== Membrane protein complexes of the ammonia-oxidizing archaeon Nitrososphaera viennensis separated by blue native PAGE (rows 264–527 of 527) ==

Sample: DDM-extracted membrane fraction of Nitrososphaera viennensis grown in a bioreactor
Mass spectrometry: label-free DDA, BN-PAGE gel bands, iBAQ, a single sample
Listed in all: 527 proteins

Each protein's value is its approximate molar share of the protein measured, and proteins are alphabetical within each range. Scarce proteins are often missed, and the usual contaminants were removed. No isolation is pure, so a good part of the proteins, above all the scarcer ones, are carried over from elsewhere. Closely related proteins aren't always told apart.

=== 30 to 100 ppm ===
gene,protein
argG,Argininosuccinate synthase
ecr,Exosome complex RNA-binding protein
ecx1,Exosome complex component Rrp41
fusA,Elongation factor 2
hemA,Glutamyl-tRNA reductase
leuA,2-isopropylmalate synthase
mntA,"ABC uptake transporter, substrate-binding protein"
napA,Putative Na+(Li+)/H+ antiporter
NVIE_000570,CARDB domain-containing protein
NVIE_000940,DUF11 domain-containing protein
NVIE_000980,Uncharacterized protein
NVIE_004350,Putative glycosyl transferase
NVIE_005990,YncE family protein
NVIE_006300,Uncharacterized protein
NVIE_008220,Putative Mg-chelatase subunit
NVIE_010660,Putative Na+(Li+)/H+ antiporter
NVIE_012100,HTH arsR-type domain-containing protein
NVIE_012280,Putative Micrococcal nuclease
NVIE_012300,Cation diffusion facilitator family transporter
NVIE_013340,Nitrogen regulatory protein P-II
NVIE_014550,Nitrogen regulatory protein P-II
NVIE_015150,Uncharacterized protein
NVIE_017290,HSP20-like chaperone
NVIE_017550,Putative peptidase M50
NVIE_021010,"Putative Zinc uptake transporter, substrate-binding protein"
NVIE_022160,Uncharacterized protein
NVIE_022460,Exo-alpha-sialidase
NVIE_024680,"ABC efflux transporter, permease protein"
NVIE_025080,"ABC efflux transporter, permease protein, Drug Exporter-1 (DrugE1) Family"
NVIE_025480,DUF192 domain-containing protein
NVIE_025630,Blue (type 1) copper domain-containing protein
NVIE_028320,PEFG-CTERM sorting domain-containing protein
NVIE_029940,Uncharacterized protein
NVIE_030010,Uncharacterized protein
rpl13p,50S ribosomal protein L13
rpl14p,50S ribosomal protein L14
rpl21e,50S ribosomal protein L21e
rpoD,"DNA-directed RNA polymerase, subunit D"
rps2p,30S ribosomal protein S2
ths4,Archaeal thermosome

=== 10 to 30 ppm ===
gene,name
accB,"Acetyl-CoA/ propionyl-CoA carboxylase, carboxyltransferase subunit"
aniA,Multicopper oxidase type 3
arsB,Putative arsenical pump membrane protein
asd,Aspartate-semialdehyde dehydrogenase
cas7-1,Putative CPISPR-associated protein Cas7
cas7-2,Putative CRISPR-associated protein Cas7
cbtA,"Putative cobalt transporter family protein, subunit CbtA"
cysC,Adenylyl-sulfate kinase
degP,"Protease Do-like 1, chloroplastic"
ecx2,Exosome complex component Rrp42
fni,Isopentenyl-diphosphate delta-isomerase
htpX,Protease HtpX homolog
nrdZ,Vitamin B12-dependent ribonucleotide reductase
NVIE_000850,Uncharacterized protein
NVIE_000880,Glycosyl transferase family 2
NVIE_002990,Uncharacterized protein
NVIE_003770,Iron-sulfur cluster carrier protein
NVIE_004300,Putative snRNP Sm-like protein
NVIE_004960,Uncharacterized protein
NVIE_005230,Uncharacterized protein
NVIE_005420,DUF5679 domain-containing protein
NVIE_005700,DUF4430 domain-containing protein
NVIE_007240,Amino acid ABC transporter substrate binding protein
NVIE_007390,Bmp family protein
NVIE_007420,Uncharacterized protein
NVIE_007730,Putative membrane-associated heat shock protein
NVIE_007860,Uncharacterized protein
NVIE_008090,TPR repeat protein
NVIE_008280,Putative SNF7 protein
NVIE_008720,Uncharacterized protein
NVIE_008810,ArnR1-like winged helix-turn-helix domain-containing protein
NVIE_011380,Uncharacterized protein
NVIE_013650,PepSY domain-containing protein
NVIE_014570,Nitrogen regulatory protein P-II
NVIE_014730,Putative chaperonin Hsp60/Cpn60/TCP-1
NVIE_014780,Putative urea transporter
NVIE_015510,Uncharacterized protein
NVIE_015900,"Putative ABC uptake transporter, substrate-binding protein/surface lipoprotein"
NVIE_017460,"Putative pre-mRNA processing ribonucleoprotein, snoRNA-binding domain"
NVIE_017960,Carbonate dehydratase
NVIE_018130,Glycosyl transferase family 2
NVIE_018840,Uncharacterized protein
NVIE_021020,"Putative Zinc uptake transporter, ATP-binding protein"
NVIE_021310,"Putative membrane associated signal transduction histidine kinase, with phosphoacceptor and ATP binding domain"
NVIE_021340,"Putative membrane associated signal transduction histidine kinase, with HAMP linker, ATP binding domain"
NVIE_021720,Putative Sulfotransferase domain protein
NVIE_021940,ArnR1-like winged helix-turn-helix domain-containing protein
NVIE_022600,Zinc-ribbon domain-containing protein
NVIE_022610,DEAD-box ATP-dependent RNA helicase
NVIE_022770,Thiol-disulfide isomerase
NVIE_023010,Uncharacterized protein
NVIE_023120,Putative Pyridoxamine 5-phosphate oxidase
NVIE_023870,Putative exported polysaccharide deacetylase family protein
NVIE_023940,Uncharacterized protein
NVIE_024180,Putative dienelactone hydrolase family
NVIE_024350,Uncharacterized protein
NVIE_024920,Uncharacterized protein
NVIE_026590,Uncharacterized protein
NVIE_027020,ArnR1-like winged helix-turn-helix domain-containing protein
NVIE_027040,Uncharacterized protein
NVIE_027100,Cation diffusion facilitator family transporter
NVIE_027700,Peptidase
NVIE_028230,Late embryogenesis abundant protein LEA-2 subgroup domain-containing protein
NVIE_028900,Uncharacterized protein
NVIE_029130,Putative Fe-S oxidoreductase
NVIE_029250,Putative subtilase family protein
NVIE_029910,Uncharacterized protein
pgk,Phosphoglycerate kinase
rpl11p,50S ribosomal protein L11
rpl18p,50S ribosomal protein L18
rpl19e,50S ribosomal protein L19e
rpl22p,50S ribosomal protein L22
rpl24p,50S ribosomal protein L24
rpl31e,50S ribosomal protein L31e
rpl5p,50S ribosomal protein L5
rps15p,30S ribosomal protein S15
rps28e,30S ribosomal protein S28e
rps4e,30S ribosomal protein S4e
rps4p,30S ribosomal protein S4
rps5p,30S ribosomal protein S5p
rps6e,30S ribosomal protein S6e
rps8p,30S ribosomal protein S8
rps9p,30S ribosomal protein S9
sdr-1,Glucose/ribitol dehydrogenase family protein
srp54,Signal recognition particle 54 kDa protein
sucC,Succinyl-CoA ligase (ADP-forming) beta subunit
tatA1,TatA subunit of twin-arginine targeting system
ubiE2,Putative ubiquinone/menaquinone biosynthesis methyltransferase UbiE
ubiX,Flavin prenyltransferase UbiX
uppS,"Tritrans,polycis-undecaprenyl-diphosphate synthase (geranylgeranyl-diphosphate specific)"

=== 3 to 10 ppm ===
gene,name
accA,Biotin carboxyl carrier protein of putative acetyl-CoA/ propionyl-CoA carboxylase
ahcY1,Adenosylhomocysteinase
argC,Putative
cdc48-4,"AAA family ATPase, CDC48 subfamily protein"
cdvA,Putative archaeal cell division protein CdvA with coiled-coil domain
cdvC,AAA-type ATPase domain-containing putative archaeal cell division protein Vps4 (CdvC)
cobD,Probable cobalamin biosynthesis protein CobD
drrA,"ABC efflux transporter, ATP-binding protein, Drug Exporter-1 (DrugE1) Family"
eIf-2a,"Translation initiation factor 2, subunit alpha"
fabG,3-oxoacyl-(Acyl-carrier-protein) reductase
ftsY,Signal recognition particle receptor FtsY
glnA2,Glutamate-ammonia ligase / glutamine synthetase
lysS,Lysine--tRNA ligase
lysX2,Lysine biosynthesis enzyme
mdh,Malate dehydrogenase
menA,"1,4-dihydroxy-2-naphthoate octaprenyltransferase"
nusA,Probable transcription termination protein NusA
NVIE_001140,HEAT repeat domain-containing protein
NVIE_001170,Uncharacterized protein
NVIE_001320,Phasin domain-containing protein
NVIE_003980,Uncharacterized protein
NVIE_004270,Uncharacterized protein
NVIE_006030,PsbP C-terminal domain-containing protein
NVIE_006170,Putative GTP binding protein
NVIE_006400,Uncharacterized protein
NVIE_006880,DUF541 domain-containing protein
NVIE_007540,Radical SAM domain protein
NVIE_007800,Putative secreted metalloprotease
NVIE_007880,Putative Mn2+-dependent serine/threonine protein kinase
NVIE_007970,Putative FAD/NAD(P)-binding oxidoreductase
NVIE_008340,3-hydroxybutyryl-CoA dehydratase
NVIE_009080,Rad50/SbcC-type AAA domain-containing protein
NVIE_009160,Helicase domain protein
NVIE_010570,Transcription regulator PadR N-terminal domain-containing protein
NVIE_010650,Uncharacterized protein
NVIE_010770,Uncharacterized protein
NVIE_010840,ArnR1-like winged helix-turn-helix domain-containing protein
NVIE_011330,Putative polyketide cyclase/dehydrase
NVIE_011960,"Uncharacterized aminotransferase OR putativesoluble hydrogenase, small subunit"
NVIE_012320,"Putative oxidoreductase, short chain dehydrogenase/reductase family"
NVIE_012380,Uncharacterized protein
NVIE_012510,Putative digeranylgeranylglycerophospholipid reductase
NVIE_0132,"Putative signal transduction response regulator, receiver domain"
NVIE_013660,Uncharacterized protein
NVIE_014270,YtkA-like domain-containing protein
NVIE_015760,Uncharacterized protein
NVIE_016370,2-hydroxyacid dehydrogenase
NVIE_017160,4-hydroxybutyryl-CoA dehydratase
NVIE_018590,Blue (type 1) copper domain-containing protein
NVIE_019870,Nucleotide-binding protein related to universal stress protein UspA
NVIE_020280,Putative anaerobic ribonucleoside-triphosphate reductase
NVIE_021080,Kelch repeat-containing protein
NVIE_022830,Putative beta-lactamase domain protein
NVIE_023310,Uncharacterized protein
NVIE_023810,Putative 4Fe-4S ferredoxin iron-sulfur binding domain protein
NVIE_024460,SCP domain-containing protein
NVIE_024530,Phosphate-binding protein
NVIE_024650,Acetyl-CoA synthetase (ADP-forming)
NVIE_024690,"ABC efflux transporter, ATP-binding protein"
NVIE_024850,Uncharacterized protein
NVIE_025170,Uncharacterized protein
NVIE_025390,Uncharacterized protein
NVIE_025550,Uncharacterized protein
NVIE_025590,Uncharacterized protein
NVIE_026000,YncE family protein
NVIE_027860,"Putative CRISPR-associated exonuclease, Cas4 family"
NVIE_027940,Uncharacterized protein
NVIE_028010,Uncharacterized protein
NVIE_029620,Putative chlorite dismutase
NVIE_029750,Uncharacterized protein
NVIE_029960,"Putative transcriptional regulator, AsnC family"
pstS1,"ABC phosphate uptake transporter, substrate-binding protein"
purA,Adenylosuccinate synthetase
radA2,DNA repair and recombination protein RadA
rpl15e,50S ribosomal protein L15e
rpl24e,50S ribosomal protein L24e
rpl32e,50S ribosomal protein L32e
rps17p,30S ribosomal protein S17
rps8e,30S ribosomal protein S8e
sucD,Succinate--CoA ligase
sufB,FeS cluster assembly protein SufB
sufS,Cysteine desulfurase/selenocysteine lyase
tbp,TATA-box-binding protein
tfb1,Transcription initiation factor IIB
ubiD,Putative 3-octaprenyl-4-hydroxybenzoate carboxy-lyase

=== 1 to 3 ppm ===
symbol,protein
arsA,Putative arsenical pump-driving ATPase ArsA
aspS1,Aspartate--tRNA(Asp) ligase
cbiHC,Precorrin-3B methylase
cobS,Adenosylcobinamide-GDP ribazoletransferase
comA,Phosphosulfolactate synthase
dps2,"Putative ferritin, Dps family protein"
fixC,"Putative FAD-dependent, fixCX-like electron-transfer flavoprotein"
gap,"Putative glyceraldehyde-3-phosphate dehydrogenase, phosphorylating"
grpE,Protein GrpE
mut,"Methylmalonyl-CoA mutase, large subunit"
NVIE_000230,Putative ribosome maturation protein SDO1
NVIE_001020,Putative cell wall surface anchor family protein
NVIE_003360,Geranylgeranyl reductase family protein
NVIE_005600,Putative quinoprotein glucose/ sorbosone dehydrogenase
NVIE_010920,Hydroxyacyl-CoA dehydrogenase
NVIE_013300,Uncharacterized protein
NVIE_014210,Carboxypeptidase regulatory-like domain-containing protein
NVIE_017270,PfkB family carbohydrate kinase
NVIE_017710,Putative NorQ like ATPase
NVIE_017820,Uncharacterized protein
NVIE_018700,SNF7-domain-containing protein
NVIE_019700,"ABC efflux transporter, ATP-binding protein, Drug Exporter-1 (DrugE1) Family"
NVIE_021390,Uncharacterized protein
NVIE_023720,Luciferase-like monooxygenase family protein
NVIE_025990,LTD domain-containing protein
NVIE_027600,Putative polyketide cyclase/dehydrase
NVIE_028120,Uncharacterized protein
NVIE_0426,Uncharacterized protein
oppD,"Peptide/opine/nickel ABC uptake transporter, putative ATP-binding protein"
pepA,Probable cytosol aminopeptidase
phaC,Poly(R)-hydroxyalkanoic acid synthase
prf,Peptide chain release factor subunit 1
rps19e,30S ribosomal protein S19e
tfb3,Transcription initiation factor IIB
thrC2,Threonine synthase
thrS,Threonine--tRNA ligase
tyrS,Tyrosine--tRNA ligase

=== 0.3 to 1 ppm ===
gene,description
aIF-2,Probable translation initiation factor IF-2
ald,Putative alanine dehydrogenase
NVIE_003250,Chromosome segregation protein SMC
NVIE_007590,UDP-N-acetyl-D-mannosamine dehydrogenase
NVIE_007780,Putative PilT domain protein/Type II secretion system protein E
NVIE_012550,Uncharacterized protein
NVIE_017840,"Xylose isomerase domain-containing protein, TIM barrel"
NVIE_021710,Glycosyltransferase subfamily 4-like N-terminal domain-containing protein
proS,Proline--tRNA ligase

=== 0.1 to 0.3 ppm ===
gene name,description
cdc48-5,"AAA family ATPase, CDC48 subfamily"
NVIE_022860,NFACT RNA-binding domain-containing protein

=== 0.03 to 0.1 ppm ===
gene,protein name
NVIE_006870,Putative AAA+ ATPase associated with various cellular activities